ppa (Inorganic pyrophosphatase) in Escherichia coli [P0A7A9]

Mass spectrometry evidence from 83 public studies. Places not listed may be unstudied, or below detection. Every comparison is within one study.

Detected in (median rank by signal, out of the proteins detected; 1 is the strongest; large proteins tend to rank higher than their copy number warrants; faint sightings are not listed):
cultured cells (Escherichia coli with Escherichia virus T7) — no. 47 of 2700 (1 study)
cultured cells (Escherichia coli with Escherichia phage hildybeyeler) — no. 110 of 2400 (1 study)
biofilm — no. 120 of 2100 (2 studies, 50 to 180)
adhered cells — no. 83 of 1000 (1 study)
cultured cells (Escherichia coli with Eggerthella lenta) — no. 95 of 1300 (1 study)
cultured cells — no. 130 of 1600 (70 studies, middle half 76 to 220)
biofilm (Proteus mirabilis with Escherichia coli with Enterococcus faecalis) — no. 340 of 5700 (1 study)
biofilm (Proteus mirabilis with Escherichia coli) — no. 360 of 5300 (1 study)
cultured cells (Escherichia coli with Piromyces finnis) — no. 410 of 1600 (1 study)
SNU-C5 cells (Homo sapiens with Escherichia coli) — no. 2700 of 9100 (1 study)

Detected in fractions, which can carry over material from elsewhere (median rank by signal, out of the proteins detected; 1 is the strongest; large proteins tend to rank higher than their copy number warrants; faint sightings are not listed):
cultured cells, soluble high molecular weight fraction — no. 120 of 1800 (1 study)
cultured cells, insoluble fraction — no. 130 of 1900 (3 studies, 88 to 200)
cultured cells, 20S particles — no. 130 of 1100 (1 study)
cultured cells, 30S ribosomal particles — no. 140 of 1000 (1 study)
cultured cells, protein aggregates — no. 220 of 2400 (1 study)
culture medium (Escherichia phage lambda with Escherichia coli) — no. 190 of 1500 (1 study)
cultured cells, soluble fraction — no. 280 of 2100 (1 study)
cultured cells, ribosomes — no. 180 of 660 (1 study)
cultured cells, OOPS interphase — no. 240 of 1100 (1 study)
cultured cells, 40S particles — no. 240 of 1000 (1 study)
cultured cells, inclusion bodies — no. 280 of 1100 (1 study)

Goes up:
periplasmic hGH production (DsbA signal peptide) vs empty vector [Escherichia coli W3110 Δrha cells carrying a rhamnose-inducible expression vector, grown in LB]: 1.9× (n=3)
periplasmic hGH production (OmpA signal peptide) vs empty vector [Escherichia coli W3110 Δrha cells carrying a rhamnose-inducible expression vector, grown in LB]: 2.7× (n=3)
periplasmic hGH production (PhoA signal peptide) vs empty vector [Escherichia coli W3110 Δrha cells carrying a rhamnose-inducible expression vector, grown in LB]: 2.8× (n=3)
0.45 mM glyphosate from start (chronic) vs vehicle control [Escherichia coli K-12 MG1655 cultures in minimal medium]: 1.6× (n=3)
0.95 mM glyphosate from start (chronic) vs vehicle control [Escherichia coli K-12 MG1655 cultures in minimal medium]: 1.9× (n=3)
0.95 mM glyphosate added at 4 h (acute) vs vehicle control [Escherichia coli K-12 MG1655 cultures in minimal medium]: 1.6× (n=3)
EPEC-0 infection (2 h) vs uninfected [human SNU-C5 colorectal cancer cells]: 11× (n=2)
EPEC-1 infection (2 h) vs uninfected [human SNU-C5 colorectal cancer cells]: 52× (n=2)
EPEC-2 infection (2 h) vs uninfected [human SNU-C5 colorectal cancer cells]: 43× (n=2)
EPEC-1 TirAA infection (2 h) vs uninfected [human SNU-C5 colorectal cancer cells]: 63× (n=2)

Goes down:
early stationary phase vs exponential phase [OOPS interphase (protein-RNA adducts) from UV-cross-linked Escherichia coli K-12 DH5α cells grown in M9LB medium]: 1.4× (n=3)
evolved K4Me2 vs K4e parental strain, during mevalonate production [engineered formatotrophic Escherichia coli K4 strains carrying the mevalonate pathway plasmid]: 1.5× (n=4)

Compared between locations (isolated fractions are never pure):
outer membrane vesicles vs parent whole bacteria [Escherichia coli cultured cells]: 33× lower (n=3)